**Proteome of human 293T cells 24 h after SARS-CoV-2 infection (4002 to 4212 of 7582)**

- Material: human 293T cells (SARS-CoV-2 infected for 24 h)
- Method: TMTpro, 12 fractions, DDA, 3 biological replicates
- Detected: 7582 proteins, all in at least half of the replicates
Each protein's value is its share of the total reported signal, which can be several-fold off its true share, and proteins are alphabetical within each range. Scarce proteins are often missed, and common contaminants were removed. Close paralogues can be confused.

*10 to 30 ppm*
- 3a, ORF3a protein [P0DTC3] from Severe acute respiratory syndrome coronavirus 2
- ABCC2, ATP-binding cassette sub-family C member 2 [Q92887]
- ABCC4, ATP-binding cassette sub-family C member 4 [O15439]
- ABHD11, sn-1-specific diacylglycerol lipase ABHD11 [Q8NFV4]
- ACTR5, Actin-related protein 5 [Q9H9F9]
- ACTR8, Actin-related protein 8 [Q9H981]
- ADAM9, Disintegrin and metalloproteinase domain-containing protein 9 [Q13443]
- AK5, Adenylate kinase isoenzyme 5 [Q9Y6K8]
- AKT2, RAC-beta serine/threonine-protein kinase [P31751]
- ANKRD46, Ankyrin repeat domain-containing protein 46 [Q86W74]
- AP1S1, AP-1 complex subunit sigma-1A [P61966]
- ARF5, ADP-ribosylation factor 5 [P84085]
- ARMC10, Armadillo repeat-containing protein 10 [Q8N2F6]
- ARMC9, LisH domain-containing protein ARMC9 [Q7Z3E5]
- ATAD5, ATPase family AAA domain-containing protein 5 [Q96QE3]
- ATP6V1F, V-type proton ATPase subunit F [Q16864]
- ATP7B, Copper-transporting ATPase 2 [P35670]
- B2M, Beta-2-microglobulin [P61769]
- B3GALT6, Beta-1,3-galactosyltransferase 6 [Q96L58]
- BCAR1, Breast cancer anti-estrogen resistance protein 1 [P56945]
- BCKDHB, 2-oxoisovalerate dehydrogenase subunit beta, mitochondrial [P21953]
- BCL10, B-cell lymphoma/leukemia 10 [O95999]
- BRD8, Bromodomain-containing protein 8 [Q9H0E9]
- BRMS1L, Breast cancer metastasis-suppressor 1-like protein [Q5PSV4]
- BRSK2, Serine/threonine-protein kinase BRSK2 [Q8IWQ3]
- C15orf39, Uncharacterized protein C15orf39 [Q6ZRI6]
- C19orf47, Uncharacterized protein C19orf47 [Q8N9M1]
- C8orf82, UPF0598 protein C8orf82 [Q6P1X6]
- CAAP1, Caspase activity and apoptosis inhibitor 1 [Q9H8G2]
- CASP7, Caspase-7 [P55210]
- CCDC167, Coiled-coil domain-containing protein 167 [Q9P0B6]
- CDC7, Cell division cycle 7-related protein kinase [O00311]
- CECR2, Chromatin remodeling regulator CECR2 [Q9BXF3]
- CEPT1, Choline/ethanolaminephosphotransferase 1 [Q9Y6K0]
- CHST13, Carbohydrate sulfotransferase 13 [Q8NET6]
- CIAO2B, Cytosolic iron-sulfur assembly component 2B [Q9Y3D0]
- CLCN3, H(+)/Cl(-) exchange transporter 3 [P51790]
- CMC1, COX assembly mitochondrial protein homolog [Q7Z7K0]
- COQ3, Ubiquinone biosynthesis O-methyltransferase, mitochondrial [Q9NZJ6]
- CORO7, Coronin-7 [P57737]
- COX11, Cytochrome c oxidase assembly protein COX11, mitochondrial [Q9Y6N1]
- COX7A2, Cytochrome c oxidase subunit 7A2, mitochondrial [P14406]
- CRBN, Protein cereblon [Q96SW2]
- CSRP1, Cysteine and glycine-rich protein 1 [P21291]
- DCAKD, Dephospho-CoA kinase domain-containing protein [Q8WVC6]
- DCTD, Deoxycytidylate deaminase [P32321]
- DCTN6, Dynactin subunit 6 [O00399]
- DGUOK, Deoxyguanosine kinase, mitochondrial [Q16854]
- DHRS13, Dehydrogenase/reductase SDR family member 13 [Q6UX07]
- DNAJB14, DnaJ homolog subfamily B member 14 [Q8TBM8]
- DOHH, Deoxyhypusine hydroxylase [Q9BU89]
- DPH1, 2-(3-amino-3-carboxypropyl)histidine synthase subunit 1 [Q9BZG8]
- DSN1, Kinetochore-associated protein DSN1 homolog [Q9H410]
- DTL, Denticleless protein homolog [Q9NZJ0]
- DUS3L, tRNA-dihydrouridine(47) synthase [NAD(P)(+)]-like [Q96G46]
- EDEM3, ER degradation-enhancing alpha-mannosidase-like protein 3 [Q9BZQ6]
- EGLN1, Egl nine homolog 1 [Q9GZT9]
- ENDOG, Endonuclease G, mitochondrial [Q14249]
- ERI3, ERI1 exoribonuclease 3 [O43414]
- EYA3, Protein phosphatase EYA3 [Q99504]
- FAM169A, Soluble lamin-associated protein of 75 kDa [Q9Y6X4]
- FAM177A1, Protein FAM177A1 [Q8N128]
- FBXO7, F-box only protein 7 [Q9Y3I1]
- FLCN, Folliculin [Q8NFG4]
- FNBP4, Formin-binding protein 4 [Q8N3X1]
- FOXC1, Forkhead box protein C1 [Q12948]
- FTL, Ferritin light chain [P02792]
- FUCA1, Tissue alpha-L-fucosidase [P04066]
- FUCA2, Plasma alpha-L-fucosidase [Q9BTY2]
- GATD1, Glutamine amidotransferase-like class 1 domain-containing protein 1 [Q8NB37]
- GGA1, ADP-ribosylation factor-binding protein GGA1 [Q9UJY5]
- GLCE, D-glucuronyl C5-epimerase [O94923]
- GOLGA7, Golgin subfamily A member 7 [Q7Z5G4]
- GTF2H4, General transcription factor IIH subunit 4 [Q92759]
- GTPBP8, GTP-binding protein 8 [Q8N3Z3]
- H2BC26, Histone H2B type 3-B [Q8N257]
- HLA-B, HLA class I histocompatibility antigen, B alpha chain [P01889]
- HMGA2, High mobility group protein HMGI-C [P52926]
- HPCAL1, Hippocalcin-like protein 1 [P37235]
- IGBP1, Immunoglobulin-binding protein 1 [P78318]
- INTS12, Integrator complex subunit 12 [Q96CB8]
- INTS6, Integrator complex subunit 6 [Q9UL03]
- ITCH, E3 ubiquitin-protein ligase Itchy homolog [Q96J02]
- KAT8, Histone acetyltransferase KAT8 [Q9H7Z6]
- KATNB1, Katanin p80 WD40 repeat-containing subunit B1 [Q9BVA0]
- KDM1B, Lysine-specific histone demethylase 2 [Q8NB78]
- KEAP1, Kelch-like ECH-associated protein 1 [Q14145]
- KIAA1671, Uncharacterized protein KIAA1671 [Q9BY89]
- KIF16B, Kinesin-like protein KIF16B [Q96L93]
- KIF3A, Kinesin-like protein KIF3A [Q9Y496]
- KIF7, Kinesin-like protein KIF7 [Q2M1P5]
- KYAT1, Kynurenine--oxoglutarate transaminase 1 [Q16773]
- L3MBTL2, Lethal(3)malignant brain tumor-like protein 2 [Q969R5]
- LAMTOR5, Ragulator complex protein LAMTOR5 [O43504]
- LIN7A, Protein lin-7 homolog A [O14910]
- LSM8, U6 snRNA-associated Sm-like protein LSm8 [O95777]
- LZTS2, Leucine zipper putative tumor suppressor 2 [Q9BRK4]
- MAN1A2, Mannosyl-oligosaccharide 1,2-alpha-mannosidase IB [O60476]
- MARK3, MAP/microtubule affinity-regulating kinase 3 [P27448]
- MCUR1, Mitochondrial calcium uniporter regulator 1 [Q96AQ8]
- MED12, Mediator of RNA polymerase II transcription subunit 12 [Q93074]
- MED15, Mediator of RNA polymerase II transcription subunit 15 [Q96RN5]
- MED8, Mediator of RNA polymerase II transcription subunit 8 [Q96G25]
- MGST2, Microsomal glutathione S-transferase 2 [Q99735]
- MIEN1, Migration and invasion enhancer 1 [Q9BRT3]
- MIF4GD, MIF4G domain-containing protein [A9UHW6]
- MRPL54, Large ribosomal subunit protein mL54 [Q6P161]
- MRPS18A, Large ribosomal subunit protein mL66 [Q9NVS2]
- MTMR1, Phosphatidylinositol-3-phosphate phosphatase MTMR1 [Q13613]
- MTMR12, Myotubularin-related protein 12 [Q9C0I1]
- NAA20, N-alpha-acetyltransferase 20 [P61599]
- NABP2, SOSS complex subunit B1 [Q9BQ15]
- NCOA6, Nuclear receptor coactivator 6 [Q14686]
- NEK1, Serine/threonine-protein kinase Nek1 [Q96PY6]
- NEK6, Serine/threonine-protein kinase Nek6 [Q9HC98]
- NFRKB, Nuclear factor related to kappa-B-binding protein [Q6P4R8]
- NISCH, Nischarin [Q9Y2I1]
- NRAS, GTPase NRas [P01111]
- NSL1, Kinetochore-associated protein NSL1 homolog [Q96IY1]
- NUDT16L1, Tudor-interacting repair regulator protein [Q9BRJ7]
- NUDT19, Acyl-coenzyme A diphosphatase NUDT19 [A8MXV4]
- OCLN, Occludin [Q16625]
- OSBPL3, Oxysterol-binding protein-related protein 3 [Q9H4L5]
- PAXBP1, PAX3- and PAX7-binding protein 1 [Q9Y5B6]
- PDCD2, Programmed cell death protein 2 [Q16342]
- PFDN6, Prefoldin subunit 6 [O15212]
- PHAX, Phosphorylated adapter RNA export protein [Q9H814]
- PHF8, Histone lysine demethylase PHF8 [Q9UPP1]
- PIAS4, E3 SUMO-protein ligase PIAS4 [Q8N2W9]
- PLXNA1, Plexin-A1 [Q9UIW2]
- PMF1, Polyamine-modulated factor 1 [Q6P1K2]
- PNISR, Arginine/serine-rich protein PNISR [Q8TF01]
- PNPLA6, Patatin-like phospholipase domain-containing protein 6 [Q8IY17]
- PPIC, Peptidyl-prolyl cis-trans isomerase C [P45877]
- PPM1H, Protein phosphatase 1H [Q9ULR3]
- PPP1CB, Serine/threonine-protein phosphatase PP1-beta catalytic subunit [P62140]
- PRMT7, Protein arginine N-methyltransferase 7 [Q9NVM4]
- PSMD5, 26S proteasome non-ATPase regulatory subunit 5 [Q16401]
- PTER, N-acetyltaurine hydrolase [Q96BW5]
- PTPMT1, Phosphatidylglycerophosphatase and protein-tyrosine phosphatase 1 [Q8WUK0]
- PTPRK, Receptor-type tyrosine-protein phosphatase kappa [Q15262]
- PUS7L, Pseudouridylate synthase PUS7L [Q9H0K6]
- PXN, Paxillin [P49023]
- PYCR3, Pyrroline-5-carboxylate reductase 3 [Q53H96]
- QTRT1, Queuine tRNA-ribosyltransferase catalytic subunit 1 [Q9BXR0]
- RAB11B, Ras-related protein Rab-11B [Q15907]
- RAB12, Ras-related protein Rab-12 [Q6IQ22]
- RAB3D, Ras-related protein Rab-3D [O95716]
- RAB43, Ras-related protein Rab-43 [Q86YS6]
- RAF1, RAF proto-oncogene serine/threonine-protein kinase [P04049]
- RBBP9, Serine hydrolase RBBP9 [O75884]
- RECQL5, ATP-dependent DNA helicase Q5 [O94762]
- REEP3, Receptor expression-enhancing protein 3 [Q6NUK4]
- RETREG3, Reticulophagy regulator 3 [Q86VR2]
- RMND1, Required for meiotic nuclear division protein 1 homolog [Q9NWS8]
- RNGTT, mRNA-capping enzyme [O60942]
- RPUSD3, Mitochondrial mRNA pseudouridine synthase RPUSD3 [Q6P087]
- RUSF1, RUS family member 1 [Q96GQ5]
- SEC24D, Protein transport protein Sec24D [O94855]
- SETD1A, Histone-lysine N-methyltransferase SETD1A [O15047]
- SHCBP1, SHC SH2 domain-binding protein 1 [Q8NEM2]
- SHPK, Sedoheptulokinase [Q9UHJ6]
- SLC16A3, Monocarboxylate transporter 4 [O15427]
- SLC30A9, Proton-coupled zinc antiporter SLC30A9, mitochondrial [Q6PML9]
- SLC7A11, Cystine/glutamate transporter [Q9UPY5]
- SLIT2, Slit homolog 2 protein [O94813]
- SP3, Transcription factor Sp3 [Q02447]
- STAU2, Double-stranded RNA-binding protein Staufen homolog 2 [Q9NUL3]
- STK26, Serine/threonine-protein kinase 26 [Q9P289]
- SUOX, Sulfite oxidase, mitochondrial [P51687]
- SURF1, Surfeit locus protein 1 [Q15526]
- SURF4, Surfeit locus protein 4 [O15260]
- SUSD5, Sushi domain-containing protein 5 [O60279]
- TAMM41, Phosphatidate cytidylyltransferase, mitochondrial [Q96BW9]
- TENT4B, Terminal nucleotidyltransferase 4B [Q8NDF8]
- TLK2, Serine/threonine-protein kinase tousled-like 2 [Q86UE8]
- TMED1, Transmembrane emp24 domain-containing protein 1 [Q13445]
- TMEM160, Transmembrane protein 160 [Q9NX00]
- TMEM245, Transmembrane protein 245 [Q9H330]
- TMEM259, Membralin [Q4ZIN3]
- TMEM41A, Transmembrane protein 41A [Q96HV5]
- TMEM65, Transmembrane protein 65 [Q6PI78]
- TNS3, Tensin-3 [Q68CZ2]
- TOR1A, Torsin-1A [O14656]
- TP53I3, Quinone oxidoreductase PIG3 [Q53FA7]
- TRIM71, E3 ubiquitin-protein ligase TRIM71 [Q2Q1W2]
- TRMU, Mitochondrial tRNA-specific 2-thiouridylase 1 [O75648]
- TTC5, Tetratricopeptide repeat protein 5 [Q8N0Z6]
- TTF2, Transcription termination factor 2 [Q9UNY4]
- UACA, Uveal autoantigen with coiled-coil domains and ankyrin repeats [Q9BZF9]
- UBE2D1, Ubiquitin-conjugating enzyme E2 D1 [P51668]
- UBE2G1, Ubiquitin-conjugating enzyme E2 G1 [P62253]
- UBQLN2, Ubiquilin-2 [Q9UHD9]
- UBR2, E3 ubiquitin-protein ligase UBR2 [Q8IWV8]
- UBXN8, UBX domain-containing protein 8 [O00124]
- UHRF2, E3 ubiquitin-protein ligase UHRF2 [Q96PU4]
- USP13, Ubiquitin carboxyl-terminal hydrolase 13 [Q92995]
- USP34, Ubiquitin carboxyl-terminal hydrolase 34 [Q70CQ2]
- VPS33B, Vacuolar protein sorting-associated protein 33B [Q9H267]
- VSNL1, Visinin-like protein 1 [P62760]
- WDR37, WD repeat-containing protein 37 [Q9Y2I8]
- WDR76, WD repeat-containing protein 76 [Q9H967]
- ZCCHC3, Zinc finger CCHC domain-containing protein 3 [Q9NUD5]
- ZDHHC17, Palmitoyltransferase ZDHHC17 [Q8IUH5]
- ZDHHC5, Palmitoyltransferase ZDHHC5 [Q9C0B5]
- ZFAND6, AN1-type zinc finger protein 6 [Q6FIF0]
- ZNF428, Zinc finger protein 428 [Q96B54]
- ZNF516, Zinc finger protein 516 [Q92618]
- ZNF609, Zinc finger protein 609 [O15014]
- ZNG1C, Zinc-regulated GTPase metalloprotein activator 1C [Q5JTY5]
- ZZEF1, Zinc finger ZZ-type and EF-hand domain-containing protein 1 [O43149]